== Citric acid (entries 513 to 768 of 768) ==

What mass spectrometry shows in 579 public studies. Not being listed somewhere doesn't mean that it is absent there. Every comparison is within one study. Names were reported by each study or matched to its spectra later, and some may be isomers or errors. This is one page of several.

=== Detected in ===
- blood plasma (Sorex araneus)  1 study
- edible part (Spinacia oleracea)  1 study
- midgut contents (Spodoptera frugiperda)  1 study
- plant tissue (Stachyurus yunnanensis)  1 study
- plant tissue (Stemona japonica)  1 study
- cultured cells (Streptococcus gordonii)  1 study
- cultured cells (Streptococcus oralis)  1 study
- feces (Sus scrofa)  1 study
- feces (Sus scrofa with Escherichia coli)  1 study
- cultured cells (Symbiodinium microadriaticum)  1 study
- cultured cells (Synechococcus sp. PCC 7002)  1 study
- mixed tissues (Syzygium hancei)  1 study
- plant tissue (Tamarindus indica)  1 study
- blood plasma (Tamiasciurus hudsonicus)  1 study
- mixed tissues (Taxus wallichiana)  1 study
- root (Thesium chinense)  1 study
- haustorium (Thesium chinense)  1 study
- mixed tissues (Toxicodendron succedaneum)  1 study
- several tissues (Triticum aestivum)  1 study
- bun (Triticum aestivum)  1 study
- grain (Triticum aestivum)  1 study
- flag leaf (Triticum aestivum)  1 study
- cultured cells (Trypanosoma brucei brucei)  1 study
- fruit (Vaccinium corymbosum)  1 study
- cranberry juice (Vaccinium macrocarpon)  1 study
- cultured cells (Vibrio cholerae)  1 study
- seed (Vigna unguiculata)  1 study
- wine (Vitis vinifera)  1 study
- several tissues (Zea mays)  1 study
- endosperm (Zea mays)  1 study
- leaf (Zea mays with Cochliobolus heterostrophus)  1 study
- shoot (Zea mays)  1 study
- small intestine contents (microbial community with Mus musculus)  1 study
- wood surface biofilm (microbial community)  1 study
- wood (microbial community)  1 study
- dental plaque (microbial community with Homo sapiens)  1 study
- open ocean surface seawater (microbial community)  1 study
- feces (microbial community with Canis lupus familiaris)  1 study
- feces (microbial community with Homo sapiens)  1 study
- seawater (microbial community)  1 study
- cultured cells (microbial community)  1 study
- fruit juice (food metagenome)  1 study
- beverage (various beverage source organisms)  1 study

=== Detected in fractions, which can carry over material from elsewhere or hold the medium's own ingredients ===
- culture medium (Homo sapiens)  2 studies
- culture medium (Mus musculus)  2 studies
- cultured cells, culture medium (Acinetobacter johnsonii)  1 study
- cultured cells, culture medium (Acinetobacter radioresistens)  1 study
- egg, polar extract (Apis mellifera)  1 study
- leaf, apoplastic fluid (Arabidopsis thaliana)  1 study
- cultured cells, culture medium (Escherichia coli)  1 study
- LNCaP cells, culture medium (Homo sapiens)  1 study
- oral keratinocytes, culture medium (Homo sapiens)  1 study
- BeWo cells, culture medium (Homo sapiens)  1 study
- breast milk, fat fraction (Homo sapiens)  1 study
- breast milk, skim fraction (Homo sapiens)  1 study
- DIPG cells, culture medium (Homo sapiens)  1 study
- cardiac fibroblasts, culture medium (Homo sapiens)  1 study
- BT-474 cells, culture medium (Homo sapiens)  1 study
- lymphoblastoid cell lines, culture medium (Homo sapiens)  1 study
- skeletal muscle, extramitochondrial buffer (Mus musculus)  1 study
- skeletal muscle, mitochondrial matrix (Mus musculus)  1 study
- cortical astrocytes, culture medium (Mus musculus)  1 study
- heart interstitial fluid, interstitial fluid (Mus musculus)  1 study
- kidney interstitial fluid, interstitial fluid (Mus musculus)  1 study
- liver interstitial fluid, interstitial fluid (Mus musculus)  1 study
- lung interstitial fluid, interstitial fluid (Mus musculus)  1 study
- mesenchymal stem cells, cytosol (Mus musculus)  1 study
- mesenchymal stem cells, mitochondria (Mus musculus)  1 study
- cultured cells, culture medium (Streptococcus mutans)  1 study
- reactor water, culture medium (microbial community)  1 study

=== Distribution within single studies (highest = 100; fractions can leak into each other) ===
- Canis lupus familiaris: ileum 100, duodenum 12, colon 5, rectum 4
- Quercus ilex: leaf 100, root 18, acorn 1
- Mus musculus: lung 100, heart 81, kidney 57, liver 42

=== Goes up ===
- mouse 3T3-L1 cells; MDI differentiation day 2 vs undifferentiated: 4.3× (n=3)
- mouse 3T3-L1 cells; MDI differentiation day 4 vs undifferentiated: 6.7× (n=3)
- mouse 3T3-L1 cells; MDI differentiation day 8 vs undifferentiated: 8.1× (n=3)
- mouse 3T3-L1 cells; day 7 of differentiation vs day 0, control siRNA: 2.8× (n=3)
- mouse 3T3-L1 cells; dimethyl-α-KG vs none, Idh3b siRNA, day 7 of differentiation: 2.4× (n=3)
- human 8988T pancreatic cancer cells; 1 mM dimethyl-alpha-ketoglutarate vs vehicle (methyl acetate): 2.1× (n=3)
- blood plasma of BALB/c mice; BST204 100 mg/kg plus 5-FU vs 5-FU alone, in tumor-bearing mice: 3.5× (n=6)
- blood plasma of BALB/c mice; BST204 200 mg/kg plus 5-FU vs 5-FU alone, in tumor-bearing mice: 2.8× (n=6)
- plasma of healthy adults in a crossover eating-schedule trial; 2 h after mixed meal vs fasting, first eating-schedule group: 1.9× (n=14)
- bone marrow-derived macrophages from mice; LPS + IFN-gamma (18 h) vs untreated, in wild-type cells: 25× (n=4)
- bone marrow-derived macrophages from mice; LPS + IFN-gamma (18 h) vs untreated, in Hif1a knockout cells: 23× (n=4)
- mouse bone marrow-derived macrophages; LPS (24 h) vs untreated, in wild type: 5.7× (n=5)
- bone marrow-derived macrophages from WT mice; heat-killed E. coli (18 h) vs untreated: 2.5× (n=6)
- bone marrow-derived macrophages from mice; killed Citrobacter rodentium (4 h) vs untreated: 5.4× (n=4)
- bronchoalveolar lavage fluid of adult male C57BL/6 mice; bleomycin (1 week) vs saline: 3× (n=6)
- bronchoalveolar lavage fluid of adult male C57BL/6 mice; bleomycin (2 weeks) vs saline: 3.2× (n=6)
- human BT-474 breast cancer cells (intracellular metabolites); 40 uM Fasnall plus 5 mM dimethylmalonate vs 40 uM Fasnall alone: 2.1× (n=3)
- cecal contents of 129S1/SvImJ mice; vancomycin vs placebo, both on high-fat diet: 3.8× (n=4)
- cecal contents of C57BL/6J mice; vancomycin vs placebo, both on high-fat diet: 3.9× (n=4)
- luminal contents of the cecum of C57BL/6 mice; amoxicillin vs vehicle: 2.4× (n=6)
- cecal contents of specific-pathogen-free female BALB/c mice; fiber-rich diet vs fiber-free diet: 12× (n=4)
- cecal contents of germ-free BALB/c mice; fiber-rich vs fiber-free diet, both germ-free: 12× (n=4)
- cecal contents of BALB/c mice colonized with a 14-member synthetic human gut microbiota; fiber-rich vs fiber-free diet, both colonized with 14SM: 3.9× (n=4)
- luminal contents of the colon of C57BL/6 mice; amoxicillin vs vehicle: 2.8× (n=5)
- Saccharomyces cerevisiae cells grown in YPGE medium; 37 °C vs 30 °C, atg32 null: 2× (n=5)
- Escherichia coli K-12 MG1655 cells grown aerobically in glucose minimal medium with MOPS; adaptively evolved crp mutant populations vs ancestral crp mutant: 1.7× (n=6)
- Saccharomyces cerevisiae cells grown in YPAD medium; rapamycin vs DMSO, wild-type: 8× (n=4)
- Saccharomyces cerevisiae cells grown in YPAD medium; rapamycin vs DMSO, gem1 knockout: 5.7× (n=4)
- Saccharomyces cerevisiae cells grown in SD medium with leucine; gem1 knockout vs wild-type, both DMSO: 2.6× (n=3)
- Streptococcus gordonii DL1 cells grown in chemically defined medium with 0.2% glucose; 5% D-tagatose vs no D-tagatose, both with 0.2% glucose: 8.7× (n=4)
- Saccharomyces cerevisiae BY4743 cells; mct1 deletion vs wild type, both with empty vector, after shift to raffinose: 2.6× (n=3)
- co-culture of Lentilactobacillus kefiri and Lactobacillus kefiranofaciens cells grown in MRS medium; 37 °C vs 30 °C growth temperature: 4.6× (n=10)
- Bacillus subtilis mneP mneS mutant cells grown in LB; 0.15 mM MnCl2 vs untreated: 21× (n=3)
- Bacillus subtilis yqgC sodA double mutant cells grown in LB; 0.15 mM MnCl2 vs untreated: 2.1× (n=3)
- Bacillus subtilis CU1065 cells grown in LB; 0.15 mM MnCl2 for 60 min vs untreated, yqgC deletion: 1.7× (n=3)
- feces of mice; chronic 10% CCl4 vs olive oil control: 3.6× (n=6)
- human feces; Crohn's disease vs healthy controls: 1.8× (n=27)
- fruit flesh of loquat cultivars; white-fleshed vs orange-fleshed cultivars: 1.5× (n=7)
- gastrocnemius muscle of adult male C57BL10 mice; treadmill exercise to exhaustion vs sedentary, C57BL10 mice: 2.2× (n=5)
- heart of adult male C57BL/6J mice; continuous isoflurane anesthesia vs cervical dislocation: 3.2× (n=8)
- heart of adult male C57BL/6J mice; ketamine anesthesia vs cervical dislocation: 1.8× (n=8)
- heart of adult male C57BL/6J mice; pentobarbital anesthesia vs cervical dislocation: 2.9× (n=8)
- mouse intestinal organoids cultured in IntestiCult medium; 10 mM fructose (24 h) vs control: 2.2× (n=3)
- human K562 cells; 1000 nM methotrexate (24 h) vs vehicle: 9.6× (n=10)
- human K562 cells; 100 nM folic acid for 4 days vs 2,000 nM folic acid: 1.6× (n=4)
- kidney of adult male C57BL/6 mice 21 days after unilateral renal surgery; ischemia-reperfusion injury vs sham: 28× (n=4)
- kidney of adult male C57BL/6 mice; ischemia-reperfusion injury vs sham: 5.4× (n=4)
- kidney cortex of male Sprague Dawley rats; severe hyperglycemia (streptozotocin diabetes, standard insulin) vs non-diabetic control: 1.6× (n=12)
- L1 larvae of Caenorhabditis elegans; starvation (4 h) vs feeding (4 h), both empty vector RNAi: 1.8× (n=3)
- leaves of in vitro cultured hybrid aspen T89 shoots; 2.0% PEG6000 vs no PEG6000 in wild type: 6.3× (n=5)
- fourth leaves of 8-day-old rice (Oryza sativa Japonica cv. Kitaake) plants; MIPS (RINO1) overexpression vs wild type, 12 h in MS solution without NaCl: 1.6× (n=6)
- leaves of Nicotiana tabacum (White Burley) plants; M-CMV infection (vein clearing stage) vs uninfected control: 6× (n=4)
- leaves of 4-week-old Brassica nigra plants; methyl jasmonate vs mock-sprayed control: 3.1× (n=10)
- leaves of 4-week-old Brassica nigra plants; Pieris brassicae caterpillar herbivory vs no herbivory: 2.7× (n=10)
- liver of adult male C57BL/6J mice; continuous isoflurane anesthesia vs cervical dislocation: 1.5× (n=8)
- liver of adult male C57BL/6J mice; ketamine anesthesia vs cervical dislocation: 1.7× (n=8)
- liver of adult male C57BL/6J mice; pentobarbital anesthesia vs cervical dislocation: 2.4× (n=8)
- liver of mice; chronic 5% CCl4 vs olive oil control: 1.7× (n=6)
- liver of mice; acute 1% CCl4 vs olive oil control: 1.8× (n=6)
- liver of mice; acute 5% CCl4 vs olive oil control: 2.6× (n=6)
- liver of adult male C57BL/6J mice; CSF1-Fc vs saline, both after 24 h fast: 1.7× (n=4)
- liver of male obese-prone CD Sprague Dawley rats fed a high-fat/high-sucrose diet; GalNAc-siChREBP vs GalNAc-siCtrl: 2.2× (n=4)
- liver of male Pkm DRE-deletion (PkmΔDRE) mice; TCDD (30 µg/kg) vs vehicle in PkmΔDRE mice: 3.3× (n=5)
- mouse macrophages cultured with necrotic Jurkat cells; engulfing vs non-engulfing macrophages after 4 h with necrotic Jurkat cells: 1.9× (n=3)
- human MOLT16 leukemia cells; BCS plus copper chloride vs BCS alone: 1.9× (n=3)
- human NALM6 leukemia cells; BCS plus copper chloride vs BCS alone: 3.6× (n=3)
- ovaries of Micro-Tom tomato plants; procera mutant vs wild type, 2 days after anthesis, no pollination: 3.8× (n=6)
- culture medium of Pfa1 mouse embryonic fibroblast cells; tamoxifen plus ferrostatin-1 vs tamoxifen alone (72 h): 1.7× (n=5)
- human REH leukemia cells; BCS plus copper chloride vs BCS alone: 3.3× (n=3)
- roots of hydroponically grown Amaranthus caudatus plants; zinc sulfate (300 µmol/L, 1 week) vs untreated: 2.8× (n=3)
- seeds of Lens culinaris cv. Anicia; early imbibition at 30°C (8 h) vs dry seeds: 2× (n=3)
- human SEM leukemia cells; BCS with CuCl2 rescue vs BCS alone: 6.8× (n=3)
- human SEM leukemia cells overexpressing AOX vs human SEM leukemia cells expressing RFP; AOX overexpression vs RFP, both treated with 50 uM BCS: 2.9× (n=3)
- human SEM leukemia cells; pyruvate and uridine supplementation vs none, both with 50 uM BCS: 2.4× (n=3)
- human SEM B-ALL leukemia cells; I3IN002 vs DMSO: 1.9× (n=3)
- shoots of Arabidopsis thaliana accession Col-0; nitrogen deficiency vs nitrogen sufficient, both well watered: 2.1× (n=6)
- shoots of Arabidopsis thaliana accession Bur-0; nitrogen deficiency vs nitrogen sufficient, both well watered: 2.2× (n=7)
- shoots of Arabidopsis thaliana accession Cvi-0; nitrogen deficiency vs nitrogen sufficient, both well watered: 1.8× (n=7)
- matrix of isolated skeletal muscle mitochondria from C57BL/6J mice; 19 uM palmitate vs ethanol only, both at 20 min: 27× (n=6)
- gastrocnemius skeletal muscle of adult male C57BL/6J mice; continuous isoflurane anesthesia vs cervical dislocation: 1.5× (n=8)
- gastrocnemius skeletal muscle of adult male C57BL/6J mice; ketamine anesthesia vs cervical dislocation: 1.9× (n=8)
- gastrocnemius skeletal muscle of adult male C57BL/6J mice; pentobarbital anesthesia vs cervical dislocation: 2.1× (n=8)
- gastrocnemius muscle of mice; muscle insulin receptor and IGF-1 receptor double knockout vs floxed control, both given saline: 1.9× (n=6)
- splenic B cells from mice, purified and stimulated in culture for 24 h with IL-4, IL-5, anti-IgM and anti-CD40; Tfam knockout vs wild type: 2.8× (n=3)
- urine of adult male Swiss Webster mice; five-member bacterial community vs germ-free: 7.4× (n=3)
- urine of healthy omnivorous adult women; 4-day vegetarian diet vs habitual omnivorous diet: 1.6× (n=35)

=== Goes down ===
- human 143B osteosarcoma cells; antimycin and myxothiazol (24 h) vs ethanol vehicle, in wild-type cells: 1.9× (n=3)
- human 143B osteosarcoma cells; antimycin and myxothiazol (24 h) vs ethanol vehicle, in ScURA-expressing cells: 2.4× (n=3)
- mouse 3T3-L1 cells; Idh3b siRNA vs control siRNA, day 7 of differentiation: 1.7× (n=3)
- human A375 melanoma cells; ranolazine vs no ranolazine in vemurafenib-resistant cells: 1.5× (n=4)
- human A549 lung carcinoma cells; mild starvation medium for 16 h vs control medium: 2× (n=4)
- human BIN-67 ovarian cancer cells; glucose deprivation (24 h) vs untreated: 10× (n=4)
- human BIN-67 ovarian cancer cells; glutamine deprivation (24 h) vs untreated: 18× (n=4)
- human EDTA blood plasma; necrotizing soft-tissue infection vs non-infected controls: 1.8× (n=24)
- blood plasma of BALB/c mice; 5-FU vs untreated, in tumor-bearing mice: 6× (n=6)
- blood plasma of lactating Holstein cows given a triglyceride infusion and fasted for 16 h; LPS vs saline, 8 h after administration: 2× (n=5)
- blood plasma of Holstein dairy cows; cows with metritis vs cows without metritis, at calving: 1.6× (n=51)
- blood plasma of Holstein dairy cows; cows with metritis vs cows without metritis, at metritis diagnosis: 2.1× (n=52)
- blood plasma of adult humans; lung adenocarcinoma vs healthy controls: 1.7× (n=31)
- serum of adult male CD2F1 mice bearing C26 colon carcinoma tumors; cachectic vs non-cachectic C26 tumor, both on isocaloric feeding: 4.2× (n=10)
- Mycobacterium tuberculosis-infected bone marrow-derived macrophages from C57BL/6 mice; 20 uM meclizine vs vehicle (0.2% DMSO): 2.2× (n=3)
- brain of mice; 11 Gy irradiation vs no irradiation, both after saline infusion: 1.8× (n=4)
- human iPSC-derived brain organoids; PTEN, TP53, CDKN2A and CDKN2B knockout vs wild type, both 4 months old: 1.7× (n=5)
- human BT-474 breast cancer cells (intracellular metabolites); 5 uM Fasnall vs untreated: 2.9× (n=3)
- human BT-474 breast cancer cells (intracellular metabolites); 40 uM Fasnall vs untreated: 5× (n=3)
- activated splenic naive CD8+ T cells from male C57BL/6J mice, cultured with anti-CD3, anti-CD28 and IL-2 for 24 h; G6pd knockout vs G6pd control: 2× (n=3)
- cecal contents of 129S1/SvImJ mice; high-fat diet (placebo water) vs chow diet: 2.3× (n=4)
- Salmonella enterica serovar Typhimurium cells grown in M9 minimal medium; ridA knockout vs wild type: 2.3× (n=6)
- Salmonella enterica serovar Typhimurium cells grown in M9 minimal medium; ridA Rid2 Rid7 triple knockout vs wild type: 2.5× (n=6)
- Salmonella enterica cells grown in M9 minimal medium; ridA Rid2 Rid7 triple knockout vs wild type: 2× (n=6)
- cultured bloodstream-form Trypanosoma brucei brucei strain 427 cells; MIPS15 (1 µM, 5 h) vs DMSO: 1.6× (n=4)
- Saccharomyces cerevisiae cells grown in YPAD medium; concanamycin A vs DMSO, wild-type: 9.8× (n=4)
- Staphylococcus aureus UAMS-1 cells grown in TSB with 14 mM glucose; codY mutant vs wild type, 6 h: 3.4× (n=3)
- Bacillus subtilis sodA mutant cells grown in LB; 0.15 mM MnCl2 vs untreated: 2.6× (n=3)
- Cryptococcus neoformans H99 cells grown in liquid culture; 20 mM phosphate vs low phosphate, both low-iron, 6 h: 10× (n=4)
- mitochondrial fraction of patient-derived H3K27M diffuse intrinsic pontine glioma cells; glutamine-free medium vs regular medium: 2.9× (n=6)
- nuclear fraction of patient-derived H3K27M diffuse intrinsic pontine glioma cells; glutamine-free medium vs regular medium: 2.2× (n=6)
- human DIPG XVII H3K27M glioma cells; glutamine-free medium vs regular medium with glutamine: 2× (n=3)
- culture medium of human DIPG XVII H3K27M glioma cells; glutamine-free medium vs regular medium with glutamine: 1.6× (n=3)
- culture medium of human DIPG XVII H3K27M glioma cells; glutamine-free medium with alpha-ketoglutarate vs regular medium with glutamine: 3.4× (n=3)
- L4-L5 dorsal root ganglia of adult mice injected with AAV9-Pirt; PP2Cm conditional knockout vs control: 2.4× (n=6)
- dorsal vagal complex of mice; decapitation and cryopreservation vs focused microwave fixation: 2.1× (n=3)
- feces of germ-free C57BL/6 mice; Clostridia consortium colonization vs germ-free: 2.5× (n=4)
- feces of germ-free C57BL/6 mice; Escherichia coli colonization vs germ-free: 3.1× (n=3)
- feces of healthy adult domestic shorthair research cats; clindamycin with placebo (end of 21-day treatment) vs baseline: 4.9× (n=4)
- feces of healthy adult domestic shorthair research cats; 6 weeks after clindamycin with placebo vs baseline: 8.4× (n=8)
- feces of weaned piglets; day 6 vs day -1 in sham-dosed controls: 8.2× (n=4)
- flag leaves of stay-green bread wheat genotype; high temperature vs control temperature, 7 days: 2.7× (n=6)
- flag leaves of stay-green bread wheat genotype; high temperature vs control temperature, 10 days: 2.2× (n=6)
- heart of male C57BL/6N mice; old (over 20 months) vs young (under 15 months): 2.5× (n=11)
- heart of male C57BL/6N mice; mid age (15 to 20 months) vs young (under 15 months): 2.1× (n=7)
- human HEK293T cells; SDHB knockout vs wild type: 5.6× (n=6)
- human HEK293T cells; UQCRC1 knockout vs wild type: 6.4× (n=6)
- Schwann cells derived from human pluripotent stem cells; 30 mM glucose vs 5 mM glucose: 1.6× (n=4)
- HY19636 mouse pancreatic ductal adenocarcinoma cells; DRP-104 vs untreated: 2.4× (n=3)
- magnet-purified trophozoite-stage Plasmodium falciparum 3D7-infected human red blood cells; compound 25 vs DMSO: 2.4× (n=4)
- J774A.1 mouse macrophage cells; 6Pgd knockdown vs empty vector control: 4.8× (n=5)
- kidney cortex of male Sprague Dawley rats; moderate hyperglycemia (intensive insulin) vs severe hyperglycemia (standard insulin) in streptozotocin diabetes: 1.9× (n=12)
- Fh1 floxed mouse kidney epithelial cells expressing Cas9; Fh1 knockout vs Fh1 floxed, both with Cas9 only: 1.6× (n=3)
- Fh1 floxed mouse kidney epithelial cells expressing Cas9; Fh1 knockout vs Fh1 floxed, both with Cas9 only: 1.7× (n=3)
- third leaf of red leaf lettuce (cv. Banchu Red Fire) seedlings grown hydroponically; green LED (524 nm) vs white fluorescent light, 1 day at 300 µmol/(m2 s): 1.7× (n=5)
- third leaf of red leaf lettuce (cv. Banchu Red Fire) seedlings grown hydroponically; red LED (680 nm) vs white fluorescent light, 1 day at 300 µmol/(m2 s): 2× (n=5)
- rosette leaves of 3-week-old Arabidopsis thaliana Col-0 (DR5 line) plants; drought for 14 days vs well-watered, hda6 mutant: 1.6× (n=4)
- leaves of Nicotiana tabacum (White Burley) plants; M-CMV infection (white chlorosis stage) vs uninfected control: 7.6× (n=4)
- liver of aged mice vs liver of aged C57BL/6 mice; beta-thalassemia model vs wild type: 2.6× (n=9)
- liver of aged mice vs liver of aged C57BL/6 mice; Berkeley sickle cell model vs wild type: 3.6× (n=8)
- lungs of adult C57BL/6 mice; bleomycin vs PBS: 3.1× (n=5)
- mouse erythroleukemia (MEL) cells; GF109203X vs vehicle, both at 2000 nM folic acid: 2.5× (n=4)
- mouse erythroleukemia (MEL) cells; GF109203X vs vehicle, both at 100 nM folic acid: 6.1× (n=4)
- bone marrow mesenchymal stem cells from mouse, commercially obtained, cultured; hypoxia vs normoxia: 2.4× (n=4)
- mitochondrial fraction of mouse bone marrow mesenchymal stem cells, cultured; hypoxia vs normoxia: 3.7× (n=4)
- human MOLT16 leukemia cells; BCS vs vehicle: 1.8× (n=3)
- human NALM6 leukemia cells; BCS vs vehicle: 3.1× (n=3)
- culture medium of Pfa1 mouse embryonic fibroblast cells; tamoxifen-induced GPX4 knockout (72 h) vs untreated: 2.1× (n=5)
- quadriceps muscle of 6-month-old male DBA/2J-mdx mice; once-daily prednisone vs vehicle: 2× (n=3)
- leukodepleted packed red blood cells from healthy adult donors in ACD-A/AS-3 additive solution, cold-stored; 42 days of cold storage vs 1 day: 1.5× (n=6)
- human REH leukemia cells; BCS vs vehicle: 4× (n=3)
- whole seedlings of Arabidopsis thaliana Col-0 grown in liquid culture; Ky-2 plus NaCl vs NaCl alone, 10 h: 3.8× (n=6)
- whole seedlings of Arabidopsis thaliana Col-0 grown in liquid culture; Ky-2 vs untreated, no NaCl: 2.2× (n=3)
- human SEM leukemia cells; BCS vs vehicle: 6.1× (n=3)
- human SEM leukemia cells expressing RFP; 50 uM BCS for 14 days vs vehicle, in RFP-expressing cells: 3.3× (n=3)
- human SEM leukemia cells; BCS vs vehicle: 2.5× (n=3)
- human SEM leukemia cells; BCS vs vehicle: 1.7× (n=3)
- human SEM B-cell acute lymphoblastic leukemia cells; BCS copper chelation (6-8 days) vs vehicle: 4.2× (n=3)
- human SGBS cells during adipogenic differentiation; day 3 vs day 0 of adipogenic differentiation: 1.7× (n=6)
- human SGBS cells during adipogenic differentiation; day 6 vs day 0 of adipogenic differentiation: 4.7× (n=6)
- human SGBS cells during adipogenic differentiation; day 9 vs day 0 of adipogenic differentiation: 4.1× (n=6)
- human SGBS cells during adipogenic differentiation; day 12 vs day 0 of adipogenic differentiation: 7.8× (n=6)
- extramitochondrial buffer of isolated skeletal muscle mitochondria from C57BL/6J mice; rotenone and malonate added to 9 uM palmitate vs 9 uM palmitate alone, both at 20 min: 2.6× (n=5)
- lower small intestine contents of adult C57BL/6 mice; streptomycin treatment vs untreated: 8.6× (n=4)
- conditioned medium (exudate) of Arabidopsis thaliana T87 suspension cells; elf26 vs DMSO mock (6 h): 2.1× (n=7)
- human U2OS osteosarcoma cells with AP20187-dimerizable PERK; AP20187 4 h vs vehicle, wild-type ATF4: 2.2× (n=3)
- human U2OS osteosarcoma cells with AP20187-dimerizable PERK; AP20187 8 h vs vehicle, wild-type ATF4: 1.6× (n=3)
- human U2OS osteosarcoma cells with AP20187-dimerizable PERK; AP20187 24 h vs vehicle, wild-type ATF4: 2.7× (n=3)
- human U2OS osteosarcoma cells with AP20187-dimerizable PERK; AP20187 4 h vs vehicle, ATF4 knockout: 2× (n=3)
- uterine fluid of Holstein dairy cows; cows with metritis vs matched cows without metritis, on the day of metritis diagnosis: 5.1× (n=52)

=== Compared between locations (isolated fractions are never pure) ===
- intestinal contents of healthy adult dogs; colon vs ileum: 7.6× lower (n=6)
- intestinal contents of healthy adult dogs; ileum vs duodenum: 5.8× higher (n=6)
- Mus musculus; kidney vs heart: 1.8× lower (n=8)
- Quercus ilex; leaf vs acorn: 130× higher (n=3)
- Mus musculus; liver vs heart: 2× lower (n=8)
- Mus musculus interstitial fluid; liver vs heart interstitial fluid: 2.3× lower (n=8)
- Quercus ilex; root vs leaf: 6.5× lower (n=3)